**Escherichia coli lsrG ((4S)-4-hydroxy-5-phosphonooxypentane-2,3-dione isomerase)**

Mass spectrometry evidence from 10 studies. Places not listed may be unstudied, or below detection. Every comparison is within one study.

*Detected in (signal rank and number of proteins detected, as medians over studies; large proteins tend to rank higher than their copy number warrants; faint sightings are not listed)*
* cultured cells	rank 950 of 2200 (8 studies, middle half 710 to 1400)
* biofilm	rank 990 of 2400 (1 study)
* cultured cells (Escherichia coli with Escherichia phage hildybeyeler)	rank 1600 of 2400 (1 study)

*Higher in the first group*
* Escherichia coli BW25113 cells grown in Mueller Hinton broth, stationary phase; tolC ybjP double deletion vs wild type, stationary phase: 2-fold (n=3)

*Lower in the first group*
* Escherichia coli K-12 MG1655 cultures; 5x rnpA49 amplification vs rnpA49 parent, both at 40 C: 2.2-fold (n=2)